hisS Histidine--tRNA ligase in Bacillus subtilis

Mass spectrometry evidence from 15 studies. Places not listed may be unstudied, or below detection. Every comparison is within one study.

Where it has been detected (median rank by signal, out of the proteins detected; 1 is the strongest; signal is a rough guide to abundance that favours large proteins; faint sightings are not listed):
pellicle biofilm [no. 230 of 2500 (1 study)]
spores [no. 180 of 1500 (2 studies, 160 to 200)]
cultured cells [no. 280 of 1600 (9 studies, middle half 250 to 370)]
spores and germinating cells [no. 330 of 1500 (1 study)]

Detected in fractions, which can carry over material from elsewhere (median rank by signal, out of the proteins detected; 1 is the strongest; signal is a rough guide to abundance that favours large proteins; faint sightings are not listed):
cultured cells, soluble fraction [no. 200 of 1700 (1 study)]
cultured cells, cytosol [no. 260 of 930 (2 studies, 230 to 300)]